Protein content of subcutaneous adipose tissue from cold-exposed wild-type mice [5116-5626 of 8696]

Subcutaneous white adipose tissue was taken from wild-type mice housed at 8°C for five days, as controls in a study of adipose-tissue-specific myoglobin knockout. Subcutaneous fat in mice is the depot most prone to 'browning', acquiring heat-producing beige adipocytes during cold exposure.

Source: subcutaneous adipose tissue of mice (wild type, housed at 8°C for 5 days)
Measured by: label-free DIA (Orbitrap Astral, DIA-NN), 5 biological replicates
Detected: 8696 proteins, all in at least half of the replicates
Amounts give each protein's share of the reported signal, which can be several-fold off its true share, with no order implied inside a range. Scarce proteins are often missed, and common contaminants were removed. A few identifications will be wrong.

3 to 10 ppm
symbol	protein
Agap3	Arf-GAP with GTPase, ANK repeat and PH domain-containing protein 3
Alg10b	Dol-P-Glc:Glc(2)Man(9)GlcNAc(2)-PP-Dol alpha-1,2-glucosyltransferase
Bloc1s3	Biogenesis of lysosome-related organelles complex 1 subunit 3
Brix1	Ribosome biogenesis protein BRX1 homolog
Camsap2	Calmodulin-regulated spectrin-associated protein 2
Cd48	CD48 antigen
Cggbp1	CGG triplet repeat-binding protein 1
Cln8	Protein CLN8
Dcun1d3	DCN1-like protein 3
Dtx2	Probable E3 ubiquitin-protein ligase DTX2
Egln1	Egl nine homolog 1
Galnt7	N-acetylgalactosaminyltransferase 7
Glce	D-glucuronyl C5-epimerase
Irgm2	Immunity-related GTPase family M protein 2
Itga3	Integrin alpha-3
Ldlrap1	Low density lipoprotein receptor adapter protein 1
Masp2	Mannan-binding lectin serine protease 2
Mpo	Myeloperoxidase
Ncbp3	Nuclear cap-binding protein subunit 3
Pbld2	Phenazine biosynthesis-like domain-containing protein 2
Pcp4l1	Purkinje cell protein 4-like protein 1
Pde4d	3',5'-cyclic-AMP phosphodiesterase 4D
Pdgfra	Platelet-derived growth factor receptor alpha
Pipox	Peroxisomal sarcosine oxidase
Pitpnm2	Membrane-associated phosphatidylinositol transfer protein 2
Prkd1	Serine/threonine-protein kinase D1
Rgl2	Ral guanine nucleotide dissociation stimulator-like 2
Rnf135	E3 ubiquitin-protein ligase RNF135
Slc9a6	Sodium/hydrogen exchanger 6
Syf2	Pre-mRNA-splicing factor SYF2
Szrd1	SUZ RNA-binding domain-containing
Szt2	KICSTOR complex protein SZT2
Tbl1xr1	F-box-like/WD repeat-containing protein TBL1XR1
Thg1l	Probable tRNA(His) guanylyltransferase
Tpcn1	Two pore calcium channel protein 1
Tspan9	Tetraspanin-9
Tubgcp2	Gamma-tubulin complex component 2
Tubgcp3	Gamma-tubulin complex component 3
Wars2	Tryptophan--tRNA ligase, mitochondrial
Wwc2	Protein WWC2
Zbtb8os	Protein archease
Zc3hc1	Zinc finger C3HC-type protein 1
Zdhhc5	Palmitoyltransferase ZDHHC5

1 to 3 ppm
gene	description
Aagab	Alpha- and gamma-adaptin-binding protein p34
Aasdhppt	L-aminoadipate-semialdehyde dehydrogenase-phosphopantetheinyl transferase
Abcc9	ATP-binding cassette sub-family C member 9
Abcd4	Lysosomal cobalamin transporter ABCD4
Acot1	Acyl-coenzyme A thioesterase 1
Acot8	Acyl-coenzyme A thioesterase 8
Adcy3	Adenylate cyclase type 3
Adcy9	Adenylate cyclase type 9
Adgrd1	Adhesion G-protein coupled receptor D1
Adgrl4	Adhesion G protein-coupled receptor L4
Agpat4	1-acyl-sn-glycerol-3-phosphate acyltransferase delta
Ahctf1	Protein ELYS
Ak4	Adenylate kinase 4, mitochondrial
Akap8	A-kinase anchor protein 8
Alg11	GDP-Man:Man(3)GlcNAc(2)-PP-Dol alpha-1,2-mannosyltransferase
Alg14	UDP-N-acetylglucosamine transferase subunit ALG14
Alkbh8	tRNA (carboxymethyluridine(34)-5-O)-methyltransferase ALKBH8
Als2	Alsin
Amotl1	Angiomotin-like protein 1
Ang	Angiogenin
Angptl4	Angiopoietin-related protein 4
Ankrd52	Serine/threonine-protein phosphatase 6 regulatory ankyrin repeat subunit C
Ankzf1	tRNA endonuclease ANKZF1
Ap3b2	AP-3 complex subunit beta-2
Apaf1	Apoptotic protease-activating factor 1
Aph1a	Gamma-secretase subunit APH-1A
Apod	Apolipoprotein D
Arhgap27	Rho GTPase-activating protein 27
Arhgap30	Rho GTPase-activating protein 30
Arhgef18	Rho guanine nucleotide exchange factor 18
Arhgef28	Rho guanine nucleotide exchange factor 28
Arid1b	AT-rich interactive domain-containing protein 1B
Arih2	E3 ubiquitin-protein ligase ARIH2
Atg101	Autophagy-related protein 101
Atp11a	Phospholipid-transporting ATPase IH
Atp6v0a2	V-type proton ATPase 116 kDa subunit a 2
Atxn3	Ataxin-3
Avl9	Late secretory pathway protein AVL9 homolog
B3gat3	Galactosylgalactosylxylosylprotein 3-beta-glucuronosyltransferase 3
Baat	Bile acid-CoA:amino acid N-acyltransferase
Baiap2	BAR/IMD domain-containing adapter protein 2
Bdh2	Dehydrogenase/reductase SDR family member 6
Bet1l	BET1-like protein
Birc2	Baculoviral IAP repeat-containing protein 2
Bola3	BolA-like protein 3
Bsdc1	BSD domain-containing protein 1
Btbd1	BTB/POZ domain-containing protein 1
C1qtnf3	Complement C1q tumor necrosis factor-related protein 3
C1ra	Complement C1r-A subcomponent
Camk1d	Calcium/calmodulin-dependent protein kinase type 1D
Camkk2	Calcium/calmodulin-dependent protein kinase kinase 2
Cant1	Soluble calcium-activated nucleotidase 1
Carnmt1	Carnosine N-methyltransferase
Casp9	Caspase-9
Casq1	Calsequestrin-1
Cblb	E3 ubiquitin-protein ligase CBL-B
Cc2d1a	Coiled-coil and C2 domain-containing protein 1A
Ccdc124	Coiled-coil domain-containing protein 124
Ccdc134	Coiled-coil domain-containing protein 134
Ccdc88a	Girdin
Ccdc9b	Coiled-coil domain-containing protein 9B
Cd109	CD109 antigen
Cdh2	Cadherin-2
Cdip1	Cell death-inducing p53-target protein 1
Cdk2	Cyclin-dependent kinase 2
Cers5	Ceramide synthase 5
Ces3b	Carboxylesterase 3B
Cfap20	Cilia- and flagella-associated protein 20
Cfap36	Cilia- and flagella-associated protein 36
Chd8	Chromodomain-helicase-DNA-binding protein 8
Cherp	Calcium homeostasis endoplasmic reticulum protein
Chlsn	Cholesin
Chm	Rab proteins geranylgeranyltransferase component A 1
Chmp2b	Charged multivesicular body protein 2b
Chst12	Carbohydrate sulfotransferase 12
Chuk	Inhibitor of nuclear factor kappa-B kinase subunit alpha
Clp1	Polyribonucleotide 5'-hydroxyl-kinase Clp1
Cmtm3	CKLF-like MARVEL transmembrane domain-containing protein 3
Cnot11	CCR4-NOT transcription complex subunit 11
Col5a1	Collagen alpha-1(V) chain
Coq8b	Atypical kinase COQ8B, mitochondrial
Cox17	Cytochrome c oxidase copper chaperone
Cox6a1	Cytochrome c oxidase subunit 6A1, mitochondrial
Cpox	Oxygen-dependent coproporphyrinogen-III oxidase, mitochondrial
Creb1	Cyclic AMP-responsive element-binding protein 1
Crmp1	Dihydropyrimidinase-related protein 1
Crnkl1	Crooked neck-like protein 1
Crybg3	Beta/gamma crystallin domain-containing protein 3
Csnk1g1	Casein kinase I isoform gamma-1
Ctcf	Transcriptional repressor CTCF
Ctdp1	RNA polymerase II subunit A C-terminal domain phosphatase
Ctdsp1	Carboxy-terminal domain RNA polymerase II polypeptide A small phosphatase 1
Cux1	Homeobox protein cut-like 1
Cxadr	Coxsackievirus and adenovirus receptor homolog
Cyp1b1	Cytochrome P450 1B1
Cyp2c37	Cytochrome P450 2C37
Cyp2c54	Cytochrome P450 2C54
Cyth4	Cytohesin-4
D3Ertd751e	UPF0462 protein C4orf33 homolog
Dapk2	Death-associated protein kinase 2
Dcaf1	DDB1- and CUL4-associated factor 1
Dcaf5	DDB1- and CUL4-associated factor 5
Dcaf6	DDB1- and CUL4-associated factor 6
Dcun1d2	DCN1-like protein 2
Ddx41	Probable ATP-dependent RNA helicase DDX41
Ddx50	ATP-dependent RNA helicase DDX50
Dennd4b	DENN domain-containing protein 4B
Dhps	Deoxyhypusine synthase
Dhx58	ATP-dependent RNA helicase DHX58
Dido1	Death-inducer obliterator 1
Dipk1a	Divergent protein kinase domain 1A
Dnaaf10	Dynein axonemal assembly factor 10
Dnaaf5	Dynein axonemal assembly factor 5
Dnaja4	DnaJ homolog subfamily A member 4
Dnajc24	DnaJ homolog subfamily C member 24
Dnajc28	DnaJ homolog subfamily C member 28
Dnttip1	Deoxynucleotidyltransferase terminal-interacting protein 1
Dock5	Dedicator of cytokinesis protein 5
Dok1	Docking protein 1
Dsp	Desmoplakin
Dstyk	Dual serine/threonine and tyrosine protein kinase
Dusp22	Dual specificity protein phosphatase 22
Dusp28	Dual specificity phosphatase 28
Dvl1	Segment polarity protein dishevelled homolog DVL-1
Edem3	ER degradation-enhancing alpha-mannosidase-like protein 3
Efna5	Ephrin-A5
Eif2b4	Translation initiation factor eIF2B subunit delta
Enpp2	Autotaxin
Enpp5	Ectonucleotide pyrophosphatase/phosphodiesterase family member 5
Eny2	Transcription and mRNA export factor ENY2
Epg5	Ectopic P granules protein 5 homolog
Evi5	Ecotropic viral integration site 5 protein
Exog	Nuclease EXOG, mitochondrial
Fads1	Acyl-CoA (8-3)-desaturase
Fam50a	Protein FAM50A
Fastkd2	FAST kinase domain-containing protein 2, mitochondrial
Fbxo42	F-box only protein 42
Fcgr1	High affinity immunoglobulin gamma Fc receptor I
Ferry3	FERRY endosomal RAB5 effector complex subunit 3
Fhip1b	FHF complex subunit HOOK-interacting protein 1B
Fhit	Bis(5'-adenosyl)-triphosphatase
Flcn	Folliculin
Gab1	GRB2-associated-binding protein 1
Gas7	Growth arrest-specific protein 7
Gatad2b	Transcriptional repressor p66-beta
Gckr	Glucokinase regulatory protein
Ghr	Growth hormone receptor
Gimap1	GTPase IMAP family member 1
Glb1l	Beta-galactosidase-1-like protein
Glyctk	Glycerate kinase
Glyr1	Cytokine-like nuclear factor N-PAC
Gorasp1	Golgi reassembly-stacking protein 1
Gpn1	GPN-loop GTPase 1
Gpn3	GPN-loop GTPase 3
Gpr107	Protein GPR107
Gpsm2	G-protein-signaling modulator 2
Grb10	Growth factor receptor-bound protein 10
Gspt2	Eukaryotic peptide chain release factor GTP-binding subunit ERF3B
Gstm6	Glutathione S-transferase Mu 6
Gtf2b	Transcription initiation factor IIB
Gtf2h2	General transcription factor IIH subunit 2
Hax1	HCLS1-associated protein X-1
Hcar2	Hydroxycarboxylic acid receptor 2
Hdac5	Histone deacetylase 5
Heatr5b	HEAT repeat-containing protein 5B
Helz2	3'-5' exoribonuclease HELZ2
Hemk2	Methyltransferase HEMK2
Hip1r	Huntingtin-interacting protein 1-related protein
Hpdl	4-hydroxyphenylpyruvate dioxygenase-like protein
Hps5	BLOC-2 complex member HPS5
Hscb	Iron-sulfur cluster co-chaperone protein HscB
Ibtk	Inhibitor of Bruton tyrosine kinase
Idua	Alpha-L-iduronidase
Ifi30	Gamma-interferon-inducible lysosomal thiol reductase
Ift140	Intraflagellar transport protein 140 homolog
Ift22	Intraflagellar transport protein 22 homolog
Ighv1-61	Ig heavy chain V region 3
Igkv9-120	Immunoglobulin kappa chain variable 9-120
Ina	Alpha-internexin
Inpp4b	Type II inositol 3,4-bisphosphate 4-phosphatase
Inpp5f	Phosphatidylinositide phosphatase SAC2
Ints1	Integrator complex subunit 1
Ipo13	Importin-13
Ipo8	Importin-8
Irf2bpl	Probable E3 ubiquitin-protein ligase IRF2BPL
Irf9	Interferon regulatory factor 9
Irs2	Insulin receptor substrate 2
Islr	Immunoglobulin superfamily containing leucine-rich repeat protein
Itga4	Integrin alpha-4
Itga9	Integrin alpha-9
Itgax	Integrin alpha-X
Jam2	Junctional adhesion molecule B
Jmjd7	Bifunctional peptidase and (3S)-lysyl hydroxylase Jmjd7
Jpt2	Jupiter microtubule associated homolog 2
Kcmf1	E3 ubiquitin-protein ligase KCMF1
Kcnab2	Voltage-gated potassium channel subunit beta-2
Khdc4	KH homology domain-containing protein 4
Kif16b	Kinesin-like protein KIF16B
Klhdc4	Kelch domain-containing protein 4
Kmo	Kynurenine 3-monooxygenase
L1cam	Neural cell adhesion molecule L1
Lacc1	Purine nucleoside phosphorylase LACC1
Lamtor5	Ragulator complex protein LAMTOR5
Lep	Leptin
Limk2	LIM domain kinase 2
Lipt2	Octanoyl-[acyl-carrier-protein]:protein N-octanoyltransferase LIPT2, mitochondrial
Lpar6	Lysophosphatidic acid receptor 6
Lrp6	Low-density lipoprotein receptor-related protein 6
Lrrk2	Leucine-rich repeat serine/threonine-protein kinase 2
Lrrn4	Leucine-rich repeat neuronal protein 4
Lsm8	U6 snRNA-associated Sm-like protein LSm8
Mad1l1	Mitotic spindle assembly checkpoint protein MAD1
Mad2l1	Mitotic spindle assembly checkpoint protein MAD2A
Malt1	Mucosa-associated lymphoid tissue lymphoma translocation protein 1 homolog
Map3k4	Mitogen-activated protein kinase kinase kinase 4
Map4k5	Mitogen-activated protein kinase kinase kinase kinase 5
Mapk12	Mitogen-activated protein kinase 12
Mapt	Microtubule-associated protein tau
Mbd3	Methyl-CpG-binding domain protein 3
Mcm3ap	Germinal-center associated nuclear protein
Mcm4	DNA replication licensing factor MCM4
Mcm6	DNA replication licensing factor MCM6
Meak7	MTOR-associated protein MEAK7
Micu2	Calcium uptake protein 2, mitochondrial
Mid1	E3 ubiquitin-protein ligase Midline-1
Mid2	Probable E3 ubiquitin-protein ligase MID2
Mindy3	Ubiquitin carboxyl-terminal hydrolase MINDY-3
Minpp1	Multiple inositol polyphosphate phosphatase 1
Mlx	Max-like protein X
Mmp3	Stromelysin-1
Mob3a	MOB kinase activator 3A
Mon1b	Vacuolar fusion protein MON1 homolog B
Mpv17l2	Mpv17-like protein 2
Mras	Ras-related protein M-Ras
Mrpl33	Large ribosomal subunit protein bL33m
Mrpl40	Large ribosomal subunit protein mL40
Mrpl51	Large ribosomal subunit protein mL51
Mrps18c	Small ribosomal subunit protein bS18m
Ms4a4d	Membrane-spanning 4-domains subfamily A member 4D
Mta3	Metastasis-associated protein MTA3
Myoz1	Myozenin-1
Naa30	N-alpha-acetyltransferase 30
Naa35	N-alpha-acetyltransferase 35, NatC auxiliary subunit
Nab1	NGFI-A-binding protein 1
Napsa	Napsin-A
Nat10	RNA cytidine acetyltransferase
Ncf1	Neutrophil cytosol factor 1
Ndufa4l2	NADH dehydrogenase [ubiquinone] 1 alpha subcomplex subunit 4-like 2
Ndufab1	Acyl carrier protein, mitochondrial
Ndufaf8	NADH dehydrogenase [ubiquinone] 1 alpha subcomplex assembly factor 8
Noa1	Nitric oxide-associated protein 1
Npc1	NPC intracellular cholesterol transporter 1
Nt5c3b	7-methylguanosine phosphate-specific 5'-nucleotidase
Nt5e	5'-nucleotidase
Ntmt1	N-terminal Xaa-Pro-Lys N-methyltransferase 1
Ntpcr	Cancer-related nucleoside-triphosphatase homolog
Nucb2	Nucleobindin-2
Nucks1	Nuclear ubiquitous casein and cyclin-dependent kinase substrate 1
Nudcd3	NudC domain-containing protein 3
Nup62	Nuclear pore glycoprotein p62
Ocrl	Inositol polyphosphate 5-phosphatase OCRL
Oma1	Metalloendopeptidase OMA1, mitochondrial
Ophn1	Oligophrenin-1
Os9	Protein OS-9
P01807	Ig heavy chain V region X44
P2rx7	P2X purinoceptor 7
P33monox	Putative monooxygenase p33MONOX
Pacsin3	Protein kinase C and casein kinase II substrate protein 3
Pank1	Pantothenate kinase 1
Pank2	Pantothenate kinase 2, mitochondrial
Parp10	Protein mono-ADP-ribosyltransferase PARP10
Pbdc1	Protein PBDC1
Pdcl	Phosducin-like protein
Pdlim4	PDZ and LIM domain protein 4
Pdzk1	Na(+)/H(+) exchange regulatory cofactor NHE-RF3
Peds1	Plasmanylethanolamine desaturase 1
Pex10	Peroxisome biogenesis factor 10
Pkd2	Polycystin-2
Pla2g7	Platelet-activating factor acetylhydrolase
Plcl1	Inactive phospholipase C-like protein 1
Plekha7	Pleckstrin homology domain-containing family A member 7
Plekhm1	Pleckstrin homology domain-containing family M member 1
Plpp1	Phospholipid phosphatase 1
Pmm1	Phosphomannomutase 1
Pou2f1	POU domain, class 2, transcription factor 1
Ppan	Suppressor of SWI4 1 homolog
Ppil4	Peptidyl-prolyl cis-trans isomerase-like 4
Ppp1r13l	RelA-associated inhibitor
Ppp4r2	Serine/threonine-protein phosphatase 4 regulatory subunit 2
Prelid1	PRELI domain-containing protein 1, mitochondrial
Prepl	Prolyl endopeptidase-like
Prkab2	5'-AMP-activated protein kinase subunit beta-2
Prkd2	Serine/threonine-protein kinase D2
Proz	Vitamin K-dependent protein Z
Prpf4	U4/U6 small nuclear ribonucleoprotein Prp4
Prr14	Proline-rich protein 14
Prrx1	Paired mesoderm homeobox protein 1
Psen1	Presenilin-1
Psmg2	Proteasome assembly chaperone 2
Psmg3	Proteasome assembly chaperone 3
Psmg4	Proteasome assembly chaperone 4
Ptbp2	Polypyrimidine tract-binding protein 2
Ptms	Parathymosin
Ptpn14	Tyrosine-protein phosphatase non-receptor type 14
Ptpre	Receptor-type tyrosine-protein phosphatase epsilon
Ptprj	Receptor-type tyrosine-protein phosphatase eta
Pwp1	Periodic tryptophan protein 1 homolog
Q80WR5	UPF0688 protein C1orf174 homolog
Qrich1	Transcriptional regulator QRICH1
Rab29	Ras-related protein Rab-7L1
Rab3il1	Guanine nucleotide exchange factor for Rab-3A
Rab40c	Ras-related protein Rab-40C
Rab43	Ras-related protein Rab-43
Rabep2	Rab GTPase-binding effector protein 2
Rad21	Double-strand-break repair protein rad21 homolog
Rap2a	Ras-related protein Rap-2a
Rbck1	RanBP-type and C3HC4-type zinc finger-containing protein 1
Rbl2	Retinoblastoma-like protein 2
Rbm10	RNA-binding protein 10
Rbm12	RNA-binding protein 12
Rbm7	RNA-binding protein 7
Rcn2	Reticulocalbin-2
Rel	Proto-oncogene c-Rel
Rfc4	Replication factor C subunit 4
Rfc5	Replication factor C subunit 5
Rftn1	Raftlin
Rgs3	Regulator of G-protein signaling 3
Rhbdf2	Inactive rhomboid protein 2
Rhoj	Rho-related GTP-binding protein RhoJ
Rilpl1	RILP-like protein 1
Rin3	Ras and Rab interactor 3
Riok3	Serine/threonine-protein kinase RIO3
Rmnd5a	E3 ubiquitin-protein ligase RMND5A
Rnase2b	Ribonuclease 2B
Rnf5	E3 ubiquitin-protein ligase RNF5
Rnft1	E3 ubiquitin-protein ligase RNFT1
Rrp1	Ribosomal RNA processing protein 1 homolog A
Rufy2	RUN and FYVE domain-containing protein 2
Scaf8	SR-related and CTD-associated factor 8
Scai	Protein SCAI
Scrn1	Secernin-1
Sdhaf1	Succinate dehydrogenase assembly factor 1, mitochondrial
Sdhaf3	Succinate dehydrogenase assembly factor 3, mitochondrial
Sds	L-serine dehydratase/L-threonine deaminase
Sec22a	Vesicle-trafficking protein SEC22a
Selenon	Selenoprotein N
Septin1	Septin-1
Serinc3	Serine incorporator 3
Sesn2	Sestrin-2
Sf3b4	Splicing factor 3B subunit 4
Sf3b5	Splicing factor 3B subunit 5
Sft2d2	Vesicle transport protein SFT2B
Sipa1l1	Signal-induced proliferation-associated 1-like protein 1
Sirt3	NAD-dependent protein deacetylase sirtuin-3
Slc16a7	Monocarboxylate transporter 2
Slc1a4	Neutral amino acid transporter A
Slc25a15	Mitochondrial ornithine transporter 1
Slc27a3	Long-chain fatty acid transport protein 3
Slc28a2	Sodium/nucleoside cotransporter 2
Slc2a8	Solute carrier family 2, facilitated glucose transporter member 8
Slc31a1	High affinity copper uptake protein 1
Slc35a3	UDP-N-acetylglucosamine transporter
Slc37a2	Glucose-6-phosphate exchanger SLC37A2
Slc43a1	Large neutral amino acids transporter small subunit 3
Slc4a2	Anion exchange protein 2
Slc8a1	Sodium/calcium exchanger 1
Slit3	Slit homolog 3 protein
Smg7	Nonsense-mediated mRNA decay factor SMG7
Smim20	Small integral membrane protein 20
Smoc2	SPARC-related modular calcium-binding protein 2
Smpd3	Sphingomyelin phosphodiesterase 3
Smug1	Single-strand selective monofunctional uracil DNA glycosylase
Smurf2	E3 ubiquitin-protein ligase SMURF2
Snrk	SNF-related serine/threonine-protein kinase
Snx15	Sorting nexin-15
Snx21	Sorting nexin-21
Soat1	Sterol O-acyltransferase 1
Sorcs2	VPS10 domain-containing receptor SorCS2
Sp110	Sp110 nuclear body protein
Spag7	Sperm-associated antigen 7
Spg11	Spatacsin
Spns1	Protein spinster homolog 1
Sptlc2	Serine palmitoyltransferase 2
Srl	Sarcalumenin
Srrm1	Serine/arginine repetitive matrix protein 1
Srsf9	Serine/arginine-rich splicing factor 9
Stard10	START domain-containing protein 10
Stard5	StAR-related lipid transfer protein 5
Sting1	Stimulator of interferon genes protein
Stn1	CST complex subunit STN1
Strada	STE20-related kinase adapter protein alpha
Stx1b	Syntaxin-1B
Sulf2	Extracellular sulfatase Sulf-2
Syngr1	Synaptogyrin-1
Synrg	Synergin gamma
Tanc2	Protein TANC2
Tango2	Transport and Golgi organization 2 homolog
Tarbp2	RISC-loading complex subunit TARBP2
Tbc1d7	TBC1 domain family member 7
Tefm	Transcription elongation factor, mitochondrial
Tex10	Testis-expressed protein 10
Tfeb	Transcription factor EB
Tgfbr2	TGF-beta receptor type-2
Thada	tRNA (32-2'-O)-methyltransferase regulator THADA
Them4	Acyl-coenzyme A thioesterase THEM4
Thumpd2	U6 snRNA (guanine-N(2))-methyltransferase THUMPD2
Timm8b	Mitochondrial import inner membrane translocase subunit Tim8 B
Tlcd2	TLC domain-containing protein 2
Tlr7	Toll-like receptor 7
Tlr9	Toll-like receptor 9
Tmem106a	Transmembrane protein 106A
Tmem106b	Transmembrane protein 106B
Tmem141	Transmembrane protein 141
Tmem63b	Mechanosensitive cation channel TMEM63B
Tmod2	Tropomodulin-2
Tnni2	Troponin I, fast skeletal muscle
Tns3	Tensin-3
Toe1	Target of EGR1 protein 1
Tomm40l	Mitochondrial import receptor subunit TOM40B
Traf2	TNF receptor-associated factor 2
Trappc14	Trafficking protein particle complex subunit 14
Trip4	Activating signal cointegrator 1
Trmt5	tRNA (guanine(37)-N(1))-methyltransferase
Trpm7	Transient receptor potential cation channel subfamily M member 7
Tsc2	Tuberin
Tsc22d3	TSC22 domain family protein 3
Tshr	Thyrotropin receptor
Tspan18	Tetraspanin-18
Tspan6	Tetraspanin-6
Ttc19	Tetratricopeptide repeat protein 19, mitochondrial
Ttc9c	Tetratricopeptide repeat protein 9C
Tuba1a	Tubulin alpha-1A chain
Txlng	Gamma-taxilin
Tysnd1	Peroxisomal leader peptide-processing protease
Ubap1	Ubiquitin-associated protein 1
Ube2r2	Ubiquitin-conjugating enzyme E2 R2
Ube3b	Ubiquitin-protein ligase E3B
Ubtd2	Ubiquitin domain-containing protein 2
Uqcc2	Ubiquinol-cytochrome c reductase complex assembly factor 2
Uqcc5	Ubiquinol-cytochrome c reductase complex assembly factor 5
Uri1	Unconventional prefoldin RPB5 interactor
Usp16	Ubiquitin carboxyl-terminal hydrolase 16
Utp6	U3 small nucleolar RNA-associated protein 6 homolog
Vasn	Vasorin
Vipas39	Spermatogenesis-defective protein 39 homolog
Vsig10	V-set and immunoglobulin domain-containing protein 10
Vsir	V-type immunoglobulin domain-containing suppressor of T-cell activation
Washc2	WASH complex subunit 2
Washc3	WASH complex subunit 3
Wdr43	WD repeat-containing protein 43
Wdr48	WD repeat-containing protein 48
Wdtc1	WD and tetratricopeptide repeats protein 1
Wfs1	Wolframin
Wipf1	WAS/WASL-interacting protein family member 1
Wwtr1	WW domain-containing transcription regulator protein 1
Xxylt1	Xyloside xylosyltransferase 1
Yap1	Transcriptional coactivator YAP1
Yipf1	Protein YIPF1
Ylpm1	YLP motif-containing protein 1
Ythdc2	3'-5' RNA helicase YTHDC2
Ythdf2	YTH domain-containing family protein 2
Zer1	Protein zer-1 homolog
Zfand1	AN1-type zinc finger protein 1
Zfyve26	Zinc finger FYVE domain-containing protein 26
Znf22	Zinc finger protein 22
Znf326	DBIRD complex subunit ZNF326
Znf622	Cytoplasmic 60S subunit biogenesis factor ZNF622
Zranb2	Zinc finger Ran-binding domain-containing protein 2